# Cricetulus griseus I79_019488 Non-POU domain-containing octamer-binding protein

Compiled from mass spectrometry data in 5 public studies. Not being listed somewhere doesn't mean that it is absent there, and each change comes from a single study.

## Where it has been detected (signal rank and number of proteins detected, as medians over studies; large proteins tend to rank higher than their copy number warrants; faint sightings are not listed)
CHO-K1GS cells: rank 230 of 4700 (1 study)
CHO-K1 cells: rank 330 of 4400 (3 studies, 320 to 400)

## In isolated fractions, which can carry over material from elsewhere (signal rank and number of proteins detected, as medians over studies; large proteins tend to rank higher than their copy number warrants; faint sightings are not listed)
CHO cells, subcellular fractions pooled: rank 320 of 4600 (1 study)
CHO cells, culture medium: rank 320 of 1400 (1 study)